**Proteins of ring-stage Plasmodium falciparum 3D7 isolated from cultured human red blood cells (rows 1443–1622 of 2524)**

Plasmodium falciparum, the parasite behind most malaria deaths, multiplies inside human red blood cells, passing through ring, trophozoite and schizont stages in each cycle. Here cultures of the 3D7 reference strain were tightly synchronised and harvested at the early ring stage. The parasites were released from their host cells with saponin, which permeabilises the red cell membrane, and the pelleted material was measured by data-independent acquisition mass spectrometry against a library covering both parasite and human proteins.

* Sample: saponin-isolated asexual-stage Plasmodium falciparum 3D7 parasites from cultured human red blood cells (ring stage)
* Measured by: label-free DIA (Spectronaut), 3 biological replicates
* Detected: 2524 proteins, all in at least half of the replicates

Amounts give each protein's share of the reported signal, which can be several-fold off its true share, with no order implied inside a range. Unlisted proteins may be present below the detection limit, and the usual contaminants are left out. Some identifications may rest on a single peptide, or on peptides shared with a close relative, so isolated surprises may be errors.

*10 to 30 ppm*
Symbol	Protein id	Name	Matched species
AHCY	P23526	Adenosylhomocysteinase	Homo sapiens
CLIC1	O00299	Chloride intracellular channel protein 1	Homo sapiens
EEF2	P13639	Elongation factor 2	Homo sapiens
GET3	O43681	ATPase GET3	Homo sapiens
HEBP1	Q9NRV9	Heme-binding protein 1	Homo sapiens
HMBS	P08397	Porphobilinogen deaminase	Homo sapiens
HUWE1	Q7Z6Z7	E3 ubiquitin-protein ligase HUWE1	Homo sapiens
NANS	Q9NR45	N-acetylneuraminate-9-phosphate synthase	Homo sapiens
NLRP2	K7EPE6	NACHT, LRR and PYD domains-containing protein 2	Homo sapiens
PAICS	P22234	Bifunctional phosphoribosylaminoimidazole carboxylase/phosphoribosylaminoimidazole succinocarboxamide synthetase	Homo sapiens
PCMT1	P22061	Protein-L-isoaspartate(D-aspartate) O-methyltransferase	Homo sapiens
PF3D7_0104400	transcript=PF3D7_0104400.1	4-hydroxy-3-methylbut-2-enyl diphosphate reductase	Plasmodium falciparum
PF3D7_0104800	transcript=PF3D7_0104800.1	novel putative transporter 1, putative	Plasmodium falciparum
PF3D7_0108000	transcript=PF3D7_0108000.1	proteasome subunit beta type-3, putative	Plasmodium falciparum
PF3D7_0112000	transcript=PF3D7_0112000.1	TatD-like deoxyribonuclease	Plasmodium falciparum
PF3D7_0208200	transcript=PF3D7_0208200.1	KRR1 small subunit processome component, putative	Plasmodium falciparum
PF3D7_0210100	transcript=PF3D7_0210100.1	60S ribosomal protein L37ae, putative	Plasmodium falciparum
PF3D7_0211200	transcript=PF3D7_0211200.1	ras-related protein Rab-5A	Plasmodium falciparum
PF3D7_0214700	transcript=PF3D7_0214700.1	conserved Plasmodium protein, unknown function	Plasmodium falciparum
PF3D7_0216700	transcript=PF3D7_0216700.1	autophagy-related protein 11, putative	Plasmodium falciparum
PF3D7_0220200	transcript=PF3D7_0220200.1	Plasmodium exported protein, unknown function	Plasmodium falciparum
PF3D7_0306300	transcript=PF3D7_0306300.1	glutaredoxin 1	Plasmodium falciparum
PF3D7_0312500	transcript=PF3D7_0312500.1	major facilitator superfamily-related transporter, putative	Plasmodium falciparum
PF3D7_0315800	transcript=PF3D7_0315800.1	zinc finger protein, putative	Plasmodium falciparum
PF3D7_0317300	transcript=PF3D7_0317300.1	conserved Plasmodium protein, unknown function	Plasmodium falciparum
PF3D7_0318300	transcript=PF3D7_0318300.1	conserved Plasmodium protein, unknown function	Plasmodium falciparum
PF3D7_0318700	transcript=PF3D7_0318700.1	conserved Plasmodium protein, unknown function	Plasmodium falciparum
PF3D7_0405600	transcript=PF3D7_0405600.1	TMEM33 domain-containing protein, putative	Plasmodium falciparum
PF3D7_0409400	transcript=PF3D7_0409400.1	chaperone protein DnaJ	Plasmodium falciparum
PF3D7_0415000	transcript=PF3D7_0415000.1	arsenical pump-driving ATPase, putative	Plasmodium falciparum
PF3D7_0416500	transcript=PF3D7_0416500.1	repressor of RNA polymerase III transcription MAF1	Plasmodium falciparum
PF3D7_0417300	transcript=PF3D7_0417300.1	LETM1-like protein, putative	Plasmodium falciparum
PF3D7_0501800	transcript=PF3D7_0501800.1	chromatin assembly factor 1 subunit A	Plasmodium falciparum
PF3D7_0504000	transcript=PF3D7_0504000.1	cation transporting P-ATPase	Plasmodium falciparum
PF3D7_0505500	transcript=PF3D7_0505500.1	DNA mismatch repair protein MSH6, putative	Plasmodium falciparum
PF3D7_0505900	transcript=PF3D7_0505900.1	mediator of RNA polymerase II transcription subunit 11, putative	Plasmodium falciparum
PF3D7_0507800	transcript=PF3D7_0507800.1	conserved protein, unknown function	Plasmodium falciparum
PF3D7_0509100	transcript=PF3D7_0509100.1	structural maintenance of chromosomes protein 4, putative	Plasmodium falciparum
PF3D7_0510200	transcript=PF3D7_0510200.1	peptidyl-prolyl cis-trans isomerase	Plasmodium falciparum
PF3D7_0512000	transcript=PF3D7_0512000.1	prefoldin subunit 6, putative	Plasmodium falciparum
PF3D7_0514200	transcript=PF3D7_0514200.1	conserved Plasmodium protein, unknown function	Plasmodium falciparum
PF3D7_0522100	transcript=PF3D7_0522100.1	conserved Plasmodium protein, unknown function	Plasmodium falciparum
PF3D7_0522600	transcript=PF3D7_0522600.1	inner membrane complex protein	Plasmodium falciparum
PF3D7_0524700	transcript=PF3D7_0524700.1	mitochondrial import receptor subunit TOM22, putative	Plasmodium falciparum
PF3D7_0526200	transcript=PF3D7_0526200.1	ADP-ribosylation factor GTPase-activating protein, putative	Plasmodium falciparum
PF3D7_0527200	transcript=PF3D7_0527200.1	ubiquitin carboxyl-terminal hydrolase 14	Plasmodium falciparum
PF3D7_0528100	transcript=PF3D7_0528100.1	AP-1 complex subunit beta, putative	Plasmodium falciparum
PF3D7_0529800	transcript=PF3D7_0529800.1	conserved Plasmodium protein, unknown function	Plasmodium falciparum
PF3D7_0605500	transcript=PF3D7_0605500.1	cyclin dependent kinase binding protein, putative	Plasmodium falciparum
PF3D7_0606000	transcript=PF3D7_0606000.1	conserved Plasmodium protein, unknown function	Plasmodium falciparum
PF3D7_0609100	transcript=PF3D7_0609100.1	zinc transporter ZIP1, putative	Plasmodium falciparum
PF3D7_0609700	transcript=PF3D7_0609700.1	conserved Plasmodium protein, unknown function	Plasmodium falciparum
PF3D7_0611300	transcript=PF3D7_0611300.1	ATP synthase-associated protein, putative	Plasmodium falciparum
PF3D7_0613300	transcript=PF3D7_0613300.1	rhoptry protein ROP14	Plasmodium falciparum
PF3D7_0618500	transcript=PF3D7_0618500.1	malate dehydrogenase	Plasmodium falciparum
PF3D7_0622800	transcript=PF3D7_0622800.1	leucine--tRNA ligase, putative	Plasmodium falciparum
PF3D7_0626100	transcript=PF3D7_0626100.1	oxidoreductase, short-chain dehydrogenase family, putative	Plasmodium falciparum
PF3D7_0627700	transcript=PF3D7_0627700.1	transportin	Plasmodium falciparum
PF3D7_0707400	transcript=PF3D7_0707400.1	AAA family ATPase, putative	Plasmodium falciparum
PF3D7_0709700	transcript=PF3D7_0709700.1	prodrug activation and resistance esterase	Plasmodium falciparum
PF3D7_0720800	transcript=PF3D7_0720800.1	Ham1-like protein, putative	Plasmodium falciparum
PF3D7_0729100	transcript=PF3D7_0729100.1	conserved Plasmodium protein, unknown function	Plasmodium falciparum
PF3D7_0730800	transcript=PF3D7_0730800.1	Plasmodium exported protein, unknown function, unspecified product	Plasmodium falciparum
PF3D7_0802100	transcript=PF3D7_0802100.1	AP2 domain transcription factor, putative	Plasmodium falciparum
PF3D7_0812500	transcript=PF3D7_0812500.1	RNA-binding protein, putative	Plasmodium falciparum
PF3D7_0815200	transcript=PF3D7_0815200.1	importin subunit beta, putative	Plasmodium falciparum
PF3D7_0822100	transcript=PF3D7_0822100.1	mediator of RNA polymerase II transcription subunit 7, putative	Plasmodium falciparum
PF3D7_0823900	transcript=PF3D7_0823900.1	dicarboxylate/tricarboxylate carrier	Plasmodium falciparum
PF3D7_0825500	transcript=PF3D7_0825500.1	protein KRI1, putative	Plasmodium falciparum
PF3D7_0826100	transcript=PF3D7_0826100.1	HECT-like E3 ubiquitin ligase, putative	Plasmodium falciparum
PF3D7_0909800	transcript=PF3D7_0909800.1	small nuclear ribonucleoprotein Sm D3, putative	Plasmodium falciparum
PF3D7_0911900	transcript=PF3D7_0911900.1	falstatin	Plasmodium falciparum
PF3D7_0913400	transcript=PF3D7_0913400.1	conserved Plasmodium protein, unknown function	Plasmodium falciparum
PF3D7_0917000	transcript=PF3D7_0917000.1	merozoite organizing protein	Plasmodium falciparum
PF3D7_0921900	transcript=PF3D7_0921900.1	conserved Plasmodium protein, unknown function	Plasmodium falciparum
PF3D7_0923800	transcript=PF3D7_0923800.1	thioredoxin reductase	Plasmodium falciparum
PF3D7_0924400	transcript=PF3D7_0924400.1	conserved Plasmodium protein, unknown function	Plasmodium falciparum
PF3D7_0928000	transcript=PF3D7_0928000.1	cytochrome c oxidase subunit 6B, putative	Plasmodium falciparum
PF3D7_0931400	transcript=PF3D7_0931400.1	PUB domain-containing protein, putative	Plasmodium falciparum
PF3D7_0936300	transcript=PF3D7_0936300.1	ring-exported protein 3	Plasmodium falciparum
PF3D7_1011700	transcript=PF3D7_1011700.1	DNA repair protein RAD23, putative	Plasmodium falciparum
PF3D7_1017600	transcript=PF3D7_1017600.1	conserved Plasmodium protein, unknown function	Plasmodium falciparum
PF3D7_1024300	transcript=PF3D7_1024300.1	ATP synthase-associated protein, putative	Plasmodium falciparum
PF3D7_1025900	transcript=PF3D7_1025900.1	conserved protein, unknown function	Plasmodium falciparum
PF3D7_1030100	transcript=PF3D7_1030100.1	pre-mRNA-splicing factor ATP-dependent RNA helicase PRP22, putative	Plasmodium falciparum
PF3D7_1034000	transcript=PF3D7_1034000.1	Sec1 family protein, putative	Plasmodium falciparum
PF3D7_1035700	transcript=PF3D7_1035700.1	duffy binding-like merozoite surface protein	Plasmodium falciparum
PF3D7_1100800	transcript=PF3D7_1100800.1	Pfmc-2TM Maurer's cleft two transmembrane protein	Plasmodium falciparum
PF3D7_1108000	transcript=PF3D7_1108000.1	IWS1-like protein, putative	Plasmodium falciparum
PF3D7_1111500	transcript=PF3D7_1111500.1	acylphosphatase, putative	Plasmodium falciparum
PF3D7_1115200	transcript=PF3D7_1115200.1	histone-lysine N-methyltransferase SET7	Plasmodium falciparum
PF3D7_1116400	transcript=PF3D7_1116400.1	guanine nucleotide-exchange factor SEC12	Plasmodium falciparum
PF3D7_1119500	transcript=PF3D7_1119500.1	AP-4 complex subunit mu, putative	Plasmodium falciparum
PF3D7_1125100	transcript=PF3D7_1125100.1	ATP synthase F0 subunit b-like protein, putative	Plasmodium falciparum
PF3D7_1126000	transcript=PF3D7_1126000.1	threonine--tRNA ligase	Plasmodium falciparum
PF3D7_1126500	transcript=PF3D7_1126500.1	WD repeat-containing protein, putative	Plasmodium falciparum
PF3D7_1128500	transcript=PF3D7_1128500.1	Fe-S cluster assembly protein, putative	Plasmodium falciparum
PF3D7_1129200	transcript=PF3D7_1129200.1	26S proteasome regulatory subunit RPN7, putative	Plasmodium falciparum
PF3D7_1131100	transcript=PF3D7_1131100.1	serpentine receptor, putative	Plasmodium falciparum
PF3D7_1132900	transcript=PF3D7_1132900.1	glycine cleavage system H protein	Plasmodium falciparum
PF3D7_1136700	transcript=PF3D7_1136700.1	conserved Plasmodium protein, unknown function	Plasmodium falciparum
PF3D7_1137400	transcript=PF3D7_1137400.1	UVB-resistance protein UVR8 homologue	Plasmodium falciparum
PF3D7_1138000	transcript=PF3D7_1138000.1	conserved Plasmodium protein, unknown function	Plasmodium falciparum
PF3D7_1138800	transcript=PF3D7_1138800.1	WD repeat-containing protein, putative	Plasmodium falciparum
PF3D7_1140700	transcript=PF3D7_1140700.1	conserved Plasmodium protein, unknown function	Plasmodium falciparum
PF3D7_1141300	transcript=PF3D7_1141300.1	conserved protein, unknown function	Plasmodium falciparum
PF3D7_1149400	transcript=PF3D7_1149400.1	Plasmodium exported protein, unknown function	Plasmodium falciparum
PF3D7_1202200	transcript=PF3D7_1202200.1	mitochondrial phosphate carrier protein	Plasmodium falciparum
PF3D7_1205800	transcript=PF3D7_1205800.1	high mobility group protein B3, putative	Plasmodium falciparum
PF3D7_1213900	transcript=PF3D7_1213900.1	conserved Plasmodium protein, unknown function	Plasmodium falciparum
PF3D7_1219600	transcript=PF3D7_1219600.1	aminophospholipid-transporting P-ATPase	Plasmodium falciparum
PF3D7_1227800	transcript=PF3D7_1227800.1	elongator complex protein 3, putative	Plasmodium falciparum
PF3D7_1236000	transcript=PF3D7_1236000.1	vesicle transport v-SNARE protein VTI1, putative	Plasmodium falciparum
PF3D7_1239600	transcript=PF3D7_1239600.1	hydroxyethylthiazole kinase	Plasmodium falciparum
PF3D7_1244700	transcript=PF3D7_1244700.1	conserved protein, unknown function	Plasmodium falciparum
PF3D7_1252600	transcript=PF3D7_1252600.1	esterase, putative	Plasmodium falciparum
PF3D7_1301600	transcript=PF3D7_1301600.1	erythrocyte binding antigen-140	Plasmodium falciparum
PF3D7_1303500	transcript=PF3D7_1303500.1	sodium/hydrogen exchanger	Plasmodium falciparum
PF3D7_1304200	transcript=PF3D7_1304200.1	CorA-like Mg2+ transporter protein, putative	Plasmodium falciparum
PF3D7_1305000	transcript=PF3D7_1305000.1	MCL1 domain-containing protein, putative	Plasmodium falciparum
PF3D7_1306600	transcript=PF3D7_1306600.1	V-type proton ATPase subunit H, putative	Plasmodium falciparum
PF3D7_1307700	transcript=PF3D7_1307700.1	TOM1-like protein, putative	Plasmodium falciparum
PF3D7_1307800	transcript=PF3D7_1307800.1	FHA domain-containing protein, putative	Plasmodium falciparum
PF3D7_1308900	transcript=PF3D7_1308900.1	mRNA-decapping enzyme 2, putative	Plasmodium falciparum
PF3D7_1309300	transcript=PF3D7_1309300.1	U4/U6 small nuclear ribonucleoprotein PRP3, putative	Plasmodium falciparum
PF3D7_1311200	transcript=PF3D7_1311200.1	alternative splicing regulator, putative	Plasmodium falciparum
PF3D7_1312700	transcript=PF3D7_1312700.1	conserved Plasmodium protein, unknown function	Plasmodium falciparum
PF3D7_1314700	transcript=PF3D7_1314700.1	pinin/SDK/MemA domain-containing protein, putative	Plasmodium falciparum
PF3D7_1315300	transcript=PF3D7_1315300.1	conserved protein, unknown function	Plasmodium falciparum
PF3D7_1316900	transcript=PF3D7_1316900.1	conserved protein, unknown function	Plasmodium falciparum
PF3D7_1320900	transcript=PF3D7_1320900.1	RNA-binding protein, putative	Plasmodium falciparum
PF3D7_1325600	transcript=PF3D7_1325600.1	mitochondrial fission 1 protein, putative	Plasmodium falciparum
PF3D7_1325900	transcript=PF3D7_1325900.1	conserved Plasmodium protein, unknown function	Plasmodium falciparum
PF3D7_1326300	transcript=PF3D7_1326300.1	RNA-binding protein, putative	Plasmodium falciparum
PF3D7_1329300	transcript=PF3D7_1329300.1	chromatin assembly factor 1 subunit B, putative	Plasmodium falciparum
PF3D7_1330300	transcript=PF3D7_1330300.1	DnaJ protein, putative	Plasmodium falciparum
PF3D7_1333300	transcript=PF3D7_1333300.1	transmembrane emp24 domain-containing protein, putative	Plasmodium falciparum
PF3D7_1341500	transcript=PF3D7_1341500.1	inner membrane complex suture component, putative	Plasmodium falciparum
PF3D7_1346400	transcript=PF3D7_1346400.1	VPS13 domain-containing protein, putative	Plasmodium falciparum
PF3D7_1347300	transcript=PF3D7_1347300.1	conserved Plasmodium membrane protein, unknown function	Plasmodium falciparum
PF3D7_1347700	transcript=PF3D7_1347700.1	ethanolamine-phosphate cytidylyltransferase	Plasmodium falciparum
PF3D7_1351000	transcript=PF3D7_1351000.1	phosphatidylinositol transfer protein, putative	Plasmodium falciparum
PF3D7_1351800	transcript=PF3D7_1351800.1	conserved Plasmodium protein, unknown function	Plasmodium falciparum
PF3D7_1352700	transcript=PF3D7_1352700.1	intron-binding protein aquarius, putative	Plasmodium falciparum
PF3D7_1354300	transcript=PF3D7_1354300.1	large subunit rRNA methyltransferase, putative	Plasmodium falciparum
PF3D7_1356100	transcript=PF3D7_1356100.1	conserved Plasmodium protein, unknown function	Plasmodium falciparum
PF3D7_1357700	transcript=PF3D7_1357700.1	U3 small nucleolar RNA-associated protein 21, putative	Plasmodium falciparum
PF3D7_1367600	transcript=PF3D7_1367600.1	ribosome biogenesis protein MRT4, putative	Plasmodium falciparum
PF3D7_1369500	transcript=PF3D7_1369500.1	conserved protein, unknown function	Plasmodium falciparum
PF3D7_1370300	transcript=PF3D7_1370300.1	membrane associated histidine-rich protein 1	Plasmodium falciparum
PF3D7_1401100	transcript=PF3D7_1401100.1	DnaJ protein, putative	Plasmodium falciparum
PF3D7_1403600	transcript=PF3D7_1403600.1	selenoprotein	Plasmodium falciparum
PF3D7_1411200	transcript=PF3D7_1411200.1	rhomboid protease ROM8	Plasmodium falciparum
PF3D7_1413900	transcript=PF3D7_1413900.1	DnaJ protein, putative	Plasmodium falciparum
PF3D7_1417800	transcript=PF3D7_1417800.1	DNA replication licensing factor MCM2	Plasmodium falciparum
PF3D7_1419300	transcript=PF3D7_1419300.1	glutathione S-transferase	Plasmodium falciparum
PF3D7_1423200	transcript=PF3D7_1423200.1	peptidyl-prolyl cis-trans isomerase	Plasmodium falciparum
PF3D7_1430900	transcript=PF3D7_1430900.1	cytochrome c oxidase subunit 2, putative	Plasmodium falciparum
PF3D7_1434200	transcript=PF3D7_1434200.1	calmodulin	Plasmodium falciparum
PF3D7_1434600	transcript=PF3D7_1434600.1	methionine aminopeptidase 2	Plasmodium falciparum
PF3D7_1438000	transcript=PF3D7_1438000.1	eukaryotic translation initiation factor eIF2A, putative	Plasmodium falciparum
PF3D7_1438500	transcript=PF3D7_1438500.1	cleavage and polyadenylation specificity factor subunit 3, putative	Plasmodium falciparum
PF3D7_1440000	transcript=PF3D7_1440000.1	conserved Plasmodium protein, unknown function	Plasmodium falciparum
PF3D7_1442900	transcript=PF3D7_1442900.1	protein transport protein SEC7, putative	Plasmodium falciparum
PF3D7_1445400	transcript=PF3D7_1445400.1	protein serine/threonine kinase-1	Plasmodium falciparum
PF3D7_1447800	transcript=PF3D7_1447800.1	calponin homology domain-containing protein, putative	Plasmodium falciparum
PF3D7_1455200	transcript=PF3D7_1455200.1	methyltransferase, putative, unspecified product	Plasmodium falciparum
PF3D7_1458300	transcript=PF3D7_1458300.1	conserved Plasmodium protein, unknown function	Plasmodium falciparum
PF3D7_1464500	transcript=PF3D7_1464500.1	conserved Plasmodium membrane protein, unknown function	Plasmodium falciparum
PF3D7_1471400	transcript=PF3D7_1471400.1	diacylglycerol kinase, putative	Plasmodium falciparum
PFKL	P17858	ATP-dependent 6-phosphofructokinase, liver type	Homo sapiens
PSMD3	O43242	26S proteasome non-ATPase regulatory subunit 3	Homo sapiens
RAB3GAP2	Q9H2M9	Rab3 GTPase-activating protein non-catalytic subunit	Homo sapiens
RAB5B	P61020	Ras-related protein Rab-5B	Homo sapiens
SMIM5	Q71RC9	Small integral membrane protein 5	Homo sapiens
SRI	P30626	Sorcin	Homo sapiens
SYNCRIP	O60506	Heterogeneous nuclear ribonucleoprotein Q	Homo sapiens
TTLL12	Q14166	Tubulin--tyrosine ligase-like protein 12	Homo sapiens
UBAC1	Q9BSL1	Ubiquitin-associated domain-containing protein 1	Homo sapiens
VCP	P55072	Transitional endoplasmic reticulum ATPase	Homo sapiens